Title: NADH dehydrogenase I, chain L (BT_4060), Bacteroides thetaiotaomicron

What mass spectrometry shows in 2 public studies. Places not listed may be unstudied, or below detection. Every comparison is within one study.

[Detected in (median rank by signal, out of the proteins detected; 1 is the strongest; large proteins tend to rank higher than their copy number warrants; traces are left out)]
* cultured cells | rank 1300 of 2000 (1 study)

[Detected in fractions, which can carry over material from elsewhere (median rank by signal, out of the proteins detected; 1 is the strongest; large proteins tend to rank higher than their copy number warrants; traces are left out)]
* cultured cells, membranes | rank 530 of 3200 (1 study)

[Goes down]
* Bacteroides thetaiotaomicron grown anaerobically in mGAM medium; co-culture with Agathobacter rectalis vs mono-culture: 2.1x (n=4)